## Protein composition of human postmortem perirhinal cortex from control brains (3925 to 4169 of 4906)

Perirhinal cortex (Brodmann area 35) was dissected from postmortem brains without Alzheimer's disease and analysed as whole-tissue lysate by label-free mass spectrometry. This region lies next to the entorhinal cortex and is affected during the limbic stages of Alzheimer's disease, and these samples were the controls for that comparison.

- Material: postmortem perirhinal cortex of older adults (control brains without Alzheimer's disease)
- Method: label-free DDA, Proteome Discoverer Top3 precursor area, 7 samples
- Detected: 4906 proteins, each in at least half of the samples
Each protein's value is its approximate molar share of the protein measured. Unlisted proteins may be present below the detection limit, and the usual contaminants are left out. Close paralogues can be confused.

Gene	Protein id	Protein	Abundance (ppm)	Found in
DERL1	Q9BUN8	Derlin-1	8	7/7
SEC23B	Q15437	Protein transport protein Sec23B	8	7/7
UBE2Q1	Q7Z7E8	Ubiquitin-conjugating enzyme E2 Q1	8	7/7
VPS35L	Q7Z3J2	VPS35 endosomal protein-sorting factor-like	8	7/7
KCNB1	Q14721	Potassium voltage-gated channel subfamily B member 1	8	7/7
FYB1	O15117	FYN-binding protein 1	7.9	7/7
HSBP1	O75506	Heat shock factor-binding protein 1	7.9	7/7
HTATIP2	Q9BUP3	Protein HTATIP2	7.9	7/7
NDUFAF5	Q5TEU4	Arginine-hydroxylase NDUFAF5, mitochondrial	7.9	7/7
LMNA	P02545	Prelamin-A/C	7.9	7/7
RGS20	O76081	Regulator of G-protein signaling 20	7.9	7/7
PVR	P15151	Poliovirus receptor	7.9	7/7
CPLX3	Q8WVH0	Complexin-3	7.9	7/7
XRN2	Q9H0D6	5'-3' exoribonuclease 2	7.9	7/7
AKAP8L	Q9ULX6	A-kinase anchor protein 8-like	7.8	7/7
DPP9	Q86TI2	Dipeptidyl peptidase 9	7.8	7/7
PNKD	Q8N490	Probable thioesterase PNKD	7.8	7/7
PNMA1	Q8ND90	Paraneoplastic antigen Ma1	7.8	7/7
VAMP4	O75379	Vesicle-associated membrane protein 4	7.8	7/7
OLFML3	Q9NRN5	Olfactomedin-like protein 3	7.8	7/7
ATXN3	P54252	Ataxin-3	7.8	7/7
NRSN1	Q8IZ57	Neurensin-1	7.7	7/7
TBL2	Q9Y4P3	Transducin beta-like protein 2	7.7	7/7
LAMA4	Q16363	Laminin subunit alpha-4	7.7	7/7
RAB3IP	Q96QF0	Rab-3A-interacting protein	7.6	7/7
EMC6	Q9BV81	ER membrane protein complex subunit 6	7.6	7/7
ADCY3	O60266	Adenylate cyclase type 3	7.6	7/7
DPM1	O60762	Dolichol-phosphate mannosyltransferase subunit 1	7.6	7/7
CBX5	P45973	Chromobox protein homolog 5	7.6	7/7
AKAP1	Q92667	A-kinase anchor protein 1, mitochondrial	7.6	7/7
WSB2	Q9NYS7	WD repeat and SOCS box-containing protein 2	7.6	7/7
NUP62	P37198	Nuclear pore glycoprotein p62	7.6	7/7
OLFML1	Q6UWY5	Olfactomedin-like protein 1	7.6	7/7
CIAO1	O76071	Probable cytosolic iron-sulfur protein assembly protein CIAO1	7.6	7/7
ABCA8	O94911	ABC-type organic anion transporter ABCA8	7.6	7/7
DPH5	Q9H2P9	Diphthine methyl ester synthase	7.6	7/7
SLC25A17	O43808	Peroxisomal membrane protein PMP34	7.6	7/7
ABCB1	P08183	ATP-dependent translocase ABCB1	7.5	7/7
RMC1	Q96DM3	Regulator of MON1-CCZ1 complex	7.5	7/7
POLR2E	P19388	DNA-directed RNA polymerases I, II, and III subunit RPABC1	7.5	7/7
RPS15	P62841	Small ribosomal subunit protein uS19	7.5	7/7
ARHGEF7	Q14155	Rho guanine nucleotide exchange factor 7	7.5	7/7
LBR	Q14739	Delta(14)-sterol reductase LBR	7.5	7/7
SNX29	Q8TEQ0	Sorting nexin-29	7.5	7/7
ANKRD46	Q86W74	Ankyrin repeat domain-containing protein 46	7.5	7/7
ATP2B2	Q01814	Plasma membrane calcium-transporting ATPase 2	7.5	7/7
DECR2	Q9NUI1	Peroxisomal 2,4-dienoyl-CoA reductase [(3E)-enoyl-CoA-producing]	7.5	7/7
RNPS1	Q15287	RNA-binding protein with serine-rich domain 1	7.5	7/7
NASP	P49321	Nuclear autoantigenic sperm protein	7.5	7/7
MRAS	O14807	Ras-related protein M-Ras	7.4	7/7
MAGT1	Q9H0U3	Dolichyl-diphosphooligosaccharide--protein glycosyltransferase subunit MAGT1	7.4	6/7
LRRC1	Q9BTT6	Leucine-rich repeat-containing protein 1	7.4	6/7
F2	P00734	Prothrombin	7.4	7/7
EML1	O00423	Echinoderm microtubule-associated protein-like 1	7.4	7/7
REEP6	Q96HR9	Receptor expression-enhancing protein 6	7.4	7/7
RNF34	Q969K3	E3 ubiquitin-protein ligase RNF34	7.4	7/7
COL12A1	Q99715	Collagen alpha-1(XII) chain	7.4	7/7
PDE8B	O95263	High affinity cAMP-specific and IBMX-insensitive 3',5'-cyclic phosphodiesterase 8B	7.4	7/7
TRAF3	Q13114	TNF receptor-associated factor 3	7.4	7/7
ELP2	Q6IA86	Elongator complex protein 2	7.4	7/7
GRIK2	Q13002	Glutamate receptor ionotropic, kainate 2	7.4	7/7
SMAD4	Q13485	Mothers against decapentaplegic homolog 4	7.3	7/7
ANO10	Q9NW15	Anoctamin-10	7.3	7/7
DDHD1	Q8NEL9	Phospholipase DDHD1	7.3	7/7
NCOR1	O75376	Nuclear receptor corepressor 1	7.3	7/7
IKBKB	O14920	Inhibitor of nuclear factor kappa-B kinase subunit beta	7.3	7/7
EPB41	P11171	Protein 4.1	7.3	7/7
CALB1	P05937	Calbindin	7.3	5/7
DNM2	P50570	Dynamin-2	7.3	7/7
ZNF365	Q70YC5	Protein ZNF365	7.3	7/7
GRAMD1B	Q3KR37	Protein Aster-B	7.3	7/7
NUB1	Q9Y5A7	NEDD8 ultimate buster 1	7.3	7/7
ORM2	P19652	Alpha-1-acid glycoprotein 2	7.3	7/7
EBAG9	O00559	Receptor-binding cancer antigen expressed on SiSo cells	7.3	7/7
SLAIN1	Q8ND83	SLAIN motif-containing protein 1	7.3	7/7
PIR	O00625	Pirin	7.3	7/7
SPHKAP	Q2M3C7	A-kinase anchor protein SPHKAP	7.3	7/7
KIF21A	Q7Z4S6	Kinesin-like protein KIF21A	7.3	7/7
PLEKHA7	Q6IQ23	Pleckstrin homology domain-containing family A member 7	7.2	7/7
AGO2	Q9UKV8	Protein argonaute-2	7.2	7/7
PDCD4	Q53EL6	Programmed cell death protein 4	7.2	7/7
DGKG	P49619	Diacylglycerol kinase gamma	7.2	7/7
USP12	O75317	Ubiquitin carboxyl-terminal hydrolase 12	7.2	7/7
KIT	P10721	Mast/stem cell growth factor receptor Kit	7.2	7/7
GARNL3	Q5VVW2	GTPase-activating Rap/Ran-GAP domain-like protein 3	7.2	7/7
RUFY2	Q8WXA3	RUN and FYVE domain-containing protein 2	7.2	7/7
DTYMK	P23919	Thymidylate kinase	7.2	7/7
MCOLN1	Q9GZU1	Mucolipin-1	7.2	7/7
PPID	Q08752	Peptidyl-prolyl cis-trans isomerase D	7.2	7/7
COLGALT1	Q8NBJ5	Procollagen galactosyltransferase 1	7.1	7/7
DNAL4	O96015	Dynein axonemal light chain 4	7.1	7/7
GABRA4	P48169	Gamma-aminobutyric acid receptor subunit alpha-4	7.1	6/7
PPA2	Q9H2U2	Inorganic pyrophosphatase 2, mitochondrial	7.1	7/7
KIAA1191	Q96A73	Putative monooxygenase p33MONOX	7.1	7/7
CDS1	Q92903	Phosphatidate cytidylyltransferase 1	7.1	7/7
ADCK1	Q86TW2	AarF domain-containing protein kinase 1	7.1	7/7
BLTP3A	Q6BDS2	Bridge-like lipid transfer protein family member 3A	7.1	7/7
SERPINF2	P08697	Alpha-2-antiplasmin	7.1	7/7
ASAP2	O43150	Arf-GAP with SH3 domain, ANK repeat and PH domain-containing protein 2	7.1	7/7
NT5C3B	Q969T7	7-methylguanosine phosphate-specific 5'-nucleotidase	7.1	7/7
PDLIM2	Q96JY6	PDZ and LIM domain protein 2	7.1	6/7
KCND2	Q9NZV8	A-type voltage-gated potassium channel KCND2	7	7/7
KSR1	Q8IVT5	Kinase suppressor of Ras 1	7	7/7
WDR20	Q8TBZ3	WD repeat-containing protein 20	7	7/7
EML3	Q32P44	Echinoderm microtubule-associated protein-like 3	7	7/7
RAB11FIP2	Q7L804	Rab11 family-interacting protein 2	7	7/7
DEGS1	O15121	Sphingolipid delta(4)-desaturase DES1	7	7/7
SF3A2	Q15428	Splicing factor 3A subunit 2	7	7/7
MX1	P20591	Interferon-induced GTP-binding protein Mx1	7	7/7
ARHGEF6	Q15052	Rho guanine nucleotide exchange factor 6	7	7/7
LUC7L	Q9NQ29	Putative RNA-binding protein Luc7-like 1	7	7/7
KIF3C	O14782	Kinesin-like protein KIF3C	7	7/7
GABARAPL2	P60520	Gamma-aminobutyric acid receptor-associated protein-like 2	7	7/7
CYBA	P13498	Cytochrome b-245 light chain	6.9	7/7
ECSIT	Q9BQ95	Evolutionarily conserved signaling intermediate in Toll pathway, mitochondrial	6.9	7/7
FGF2	P09038	Fibroblast growth factor 2	6.9	7/7
SEC11A	P67812	Signal peptidase complex catalytic subunit SEC11A	6.9	7/7
NME7	Q9Y5B8	Nucleoside diphosphate kinase homolog 7	6.9	7/7
PPP1R16A	Q96I34	Protein phosphatase 1 regulatory subunit 16A	6.9	7/7
GOLPH3L	Q9H4A5	Golgi phosphoprotein 3-like	6.9	7/7
MGRN1	O60291	E3 ubiquitin-protein ligase MGRN1	6.9	7/7
ZNF428	Q96B54	Zinc finger protein 428	6.9	7/7
RAB33B	Q9H082	Ras-related protein Rab-33B	6.8	7/7
PYURF	Q96I23	Protein preY, mitochondrial	6.8	7/7
MRPL51	Q4U2R6	Large ribosomal subunit protein mL51	6.8	6/7
SLC4A8	Q2Y0W8	Electroneutral sodium bicarbonate exchanger 1	6.8	7/7
TBC1D7	Q9P0N9	TBC1 domain family member 7	6.8	7/7
CYBB	P04839	NADPH oxidase 2	6.8	7/7
MRPS30	Q9NP92	Large ribosomal subunit protein mL65	6.8	7/7
HEBP2	Q9Y5Z4	Heme-binding protein 2	6.8	7/7
EEF1E1	O43324	Eukaryotic translation elongation factor 1 epsilon-1	6.8	7/7
VSTM2B	A6NLU5	V-set and transmembrane domain-containing protein 2B	6.8	7/7
USP9Y	O00507	Ubiquitin carboxyl-terminal hydrolase 9Y	6.7	7/7
PHKG1	Q16816	Phosphorylase b kinase gamma catalytic chain, skeletal muscle/heart isoform	6.7	7/7
DIAPH2	O60879	Protein diaphanous homolog 2	6.7	7/7
RANBP3	Q9H6Z4	Ran-binding protein 3	6.7	7/7
TMEM178A	Q8NBL3	Transmembrane protein 178A	6.7	7/7
NCBP2AS2	Q69YL0	Protein NCBP2AS2	6.7	7/7
GALNT2	Q10471	Polypeptide N-acetylgalactosaminyltransferase 2	6.7	7/7
PNMA2	Q9UL42	Paraneoplastic antigen Ma2	6.7	7/7
C1S	P09871	Complement C1s subcomponent	6.7	7/7
TNXB	P22105	Tenascin-X	6.7	7/7
MYO1E	Q12965	Unconventional myosin-Ie	6.7	7/7
AMOT	Q4VCS5	Angiomotin	6.7	7/7
NOPCHAP1	Q8N5I9	NOP protein chaperone 1	6.7	6/7
ADGRB2	O60241	Adhesion G protein-coupled receptor B2	6.6	7/7
MTMR14	Q8NCE2	Phosphatidylinositol-3,5-bisphosphate 3-phosphatase MTMR14	6.6	7/7
NDUFAF6	Q330K2	NADH dehydrogenase (ubiquinone) complex I, assembly factor 6	6.6	7/7
FOXK1	P85037	Forkhead box protein K1	6.6	7/7
SPHK2	Q9NRA0	Sphingosine kinase 2	6.6	7/7
RPRD1A	Q96P16	Regulation of nuclear pre-mRNA domain-containing protein 1A	6.6	7/7
SLC1A1	P43005	Excitatory amino acid transporter 3	6.6	7/7
UAP1L1	Q3KQV9	UDP-N-acetylhexosamine pyrophosphorylase-like protein 1	6.6	7/7
PI16	Q6UXB8	Peptidase inhibitor 16	6.6	5/7
NDUFAF8	A1L188	NADH dehydrogenase [ubiquinone] 1 alpha subcomplex assembly factor 8	6.6	7/7
CD163	Q86VB7	Scavenger receptor cysteine-rich type 1 protein M130	6.6	7/7
FAM120B	Q96EK7	Constitutive coactivator of peroxisome proliferator-activated receptor gamma	6.6	7/7
ZMPSTE24	O75844	CAAX prenyl protease 1 homolog	6.5	6/7
PLRG1	O43660	Pleiotropic regulator 1	6.5	7/7
ENPP2	Q13822	Autotaxin	6.5	7/7
ERBB4	Q15303	Receptor tyrosine-protein kinase erbB-4	6.5	7/7
USP4	Q13107	Ubiquitin carboxyl-terminal hydrolase 4	6.5	7/7
NUP214	P35658	Nuclear pore complex protein Nup214	6.5	7/7
TBC1D5	Q92609	TBC1 domain family member 5	6.5	7/7
MRPS12	O15235	Small ribosomal subunit protein uS12m	6.5	7/7
SLC43A3	Q8NBI5	Equilibrative nucleobase transporter 1	6.5	7/7
CTPS2	Q9NRF8	CTP synthase 2	6.5	7/7
TRAFD1	O14545	TRAF-type zinc finger domain-containing protein 1	6.5	7/7
PPP1R12B	O60237	Protein phosphatase 1 regulatory subunit 12B	6.4	7/7
MRPL45	Q9BRJ2	Large ribosomal subunit protein mL45	6.4	7/7
DSTYK	Q6XUX3	Dual serine/threonine and tyrosine protein kinase	6.4	7/7
MOB3A	Q96BX8	MOB kinase activator 3A	6.4	7/7
CRACD	Q6ZU35	Capping protein-inhibiting regulator of actin dynamics	6.4	7/7
PEX3	P56589	Peroxisomal biogenesis factor 3	6.4	7/7
FRYL	O94915	Protein furry homolog-like	6.4	7/7
FEZ1	Q99689	Fasciculation and elongation protein zeta-1	6.4	7/7
ITM2C	Q9NQX7	Integral membrane protein 2C	6.4	7/7
FNDC3A	Q9Y2H6	Fibronectin type-III domain-containing protein 3A	6.4	7/7
RHBDD2	Q6NTF9	Rhomboid domain-containing protein 2	6.4	7/7
SH3BP1	Q9Y3L3	SH3 domain-binding protein 1	6.3	7/7
RCSD1	Q6JBY9	CapZ-interacting protein	6.3	7/7
CACNA1C	Q13936	Voltage-dependent L-type calcium channel subunit alpha-1C	6.3	7/7
DRG1	Q9Y295	Developmentally-regulated GTP-binding protein 1	6.3	7/7
SLC25A52	Q3SY17	Mitochondrial nicotinamide adenine dinucleotide transporter SLC25A52	6.3	7/7
ABCA6	Q8N139	ATP-binding cassette sub-family A member 6	6.3	7/7
PSMB10	P40306	Proteasome subunit beta type-10	6.3	7/7
SMARCE1	Q969G3	SWI/SNF-related matrix-associated actin-dependent regulator of chromatin subfamily E member 1	6.3	7/7
C2orf49	Q9BVC5	Ashwin	6.3	7/7
PLPP6	Q8IY26	Polyisoprenoid diphosphate/phosphate phosphohydrolase PLPP6	6.2	7/7
KCNJ3	P48549	G protein-activated inward rectifier potassium channel 1	6.2	7/7
LGALS9	O00182	Galectin-9	6.2	7/7
RAF1	P04049	RAF proto-oncogene serine/threonine-protein kinase	6.2	7/7
MCUR1	Q96AQ8	Mitochondrial calcium uniporter regulator 1	6.2	6/7
PHLPP1	O60346	PH domain leucine-rich repeat-containing protein phosphatase 1	6.2	7/7
SELENOH	Q8IZQ5	Selenoprotein H	6.2	7/7
GLS2	Q9UI32	Glutaminase liver isoform, mitochondrial	6.2	7/7
CLSTN3	Q9BQT9	Calsyntenin-3	6.2	7/7
GNB1L	Q9BYB4	Guanine nucleotide-binding protein subunit beta-like protein 1	6.2	7/7
APCS	P02743	Serum amyloid P-component	6.2	7/7
TMEM178B	H3BS89	Transmembrane protein 178B	6.2	7/7
LEMD3	Q9Y2U8	Inner nuclear membrane protein Man1	6.2	7/7
FBXO7	Q9Y3I1	F-box only protein 7	6.2	7/7
NMT2	O60551	Glycylpeptide N-tetradecanoyltransferase 2	6.2	7/7
NUP35	Q8NFH5	Nucleoporin NUP35	6.2	7/7
INPP4A	Q96PE3	Inositol polyphosphate-4-phosphatase type I A	6.2	7/7
PLBD2	Q8NHP8	Putative phospholipase B-like 2	6.2	7/7
BBS2	Q9BXC9	BBSome complex member BBS2	6.1	7/7
SDSL	Q96GA7	Serine dehydratase-like	6.1	7/7
RNMT	O43148	mRNA cap guanine-N(7) methyltransferase	6.1	7/7
UBTD1	Q9HAC8	Ubiquitin domain-containing protein 1	6.1	7/7
ROBO1	Q9Y6N7	Roundabout homolog 1	6.1	7/7
SEC61A1	P61619	Protein transport protein Sec61 subunit alpha isoform 1	6.1	7/7
GTF2F2	P13984	General transcription factor IIF subunit 2	6.1	7/7
FBLN2	P98095	Fibulin-2	6.1	7/7
MRPL43	Q8N983	Large ribosomal subunit protein mL43	6.1	7/7
MYO5C	Q9NQX4	Unconventional myosin-Vc	6.1	7/7
ASTN2	O75129	Astrotactin-2	6	7/7
VPS37C	A5D8V6	Vacuolar protein sorting-associated protein 37C	6	7/7
UGT8	Q16880	2-hydroxyacylsphingosine 1-beta-galactosyltransferase	6	6/7
TP53BP2	Q13625	Apoptosis-stimulating of p53 protein 2	6	7/7
TTC5	Q8N0Z6	Tetratricopeptide repeat protein 5	6	7/7
NDUFAF7	Q7L592	Protein arginine methyltransferase NDUFAF7, mitochondrial	6	7/7
NSUN2	Q08J23	RNA cytosine C(5)-methyltransferase NSUN2	6	7/7
HBS1L	Q9Y450	HBS1-like protein	6	7/7
MCF2L	O15068	Guanine nucleotide exchange factor DBS	6	7/7
ELAVL3	Q14576	ELAV-like protein 3	6	7/7
TPBG	Q13641	Trophoblast glycoprotein	6	7/7
HACE1	Q8IYU2	E3 ubiquitin-protein ligase HACE1	6	7/7
PPM1J	Q5JR12	Protein phosphatase 1J	6	7/7
FUT8	Q9BYC5	Alpha-(1,6)-fucosyltransferase	5.9	7/7
CD2BP2	O95400	CD2 antigen cytoplasmic tail-binding protein 2	5.9	7/7
IFIT3	O14879	Interferon-induced protein with tetratricopeptide repeats 3	5.9	7/7
RASA2	Q15283	Ras GTPase-activating protein 2	5.9	7/7
STAG2	Q8N3U4	Cohesin subunit SA-2	5.9	7/7
FRZB	Q92765	Secreted frizzled-related protein 3	5.9	7/7
TUBGCP2	Q9BSJ2	Gamma-tubulin complex component 2	5.9	7/7
CD74	P04233	HLA class II histocompatibility antigen gamma chain	5.8	7/7
DOP1B	Q9Y3R5	Protein DOP1B	5.8	7/7
CRYZL1	O95825	Quinone oxidoreductase-like protein 1	5.8	7/7
AGO1	Q9UL18	Protein argonaute-1	5.8	7/7
UQCC2	Q9BRT2	Ubiquinol-cytochrome c reductase complex assembly factor 2	5.8	7/7
MRPL20	Q9BYC9	Large ribosomal subunit protein bL20m	5.8	7/7
FGFR3	P22607	Fibroblast growth factor receptor 3	5.8	7/7
PIK3CA	P42336	Phosphatidylinositol 4,5-bisphosphate 3-kinase catalytic subunit alpha isoform	5.8	7/7
DCAF6	Q58WW2	DDB1- and CUL4-associated factor 6	5.7	7/7